== FOLH1 Uncharacterized protein in Canis lupus [A0A5F4C5F6] ==

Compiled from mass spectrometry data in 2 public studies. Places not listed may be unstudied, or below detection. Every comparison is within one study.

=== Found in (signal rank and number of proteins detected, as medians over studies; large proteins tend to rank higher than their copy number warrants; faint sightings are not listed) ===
- mammary tumor	#1300 of 2000 (1 study)

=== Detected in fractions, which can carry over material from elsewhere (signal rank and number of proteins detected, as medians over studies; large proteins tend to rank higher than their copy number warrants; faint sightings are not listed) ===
- duodenum, mucus	#620 of 3300 (1 study)
- jejunum, mucus	#780 of 3500 (1 study)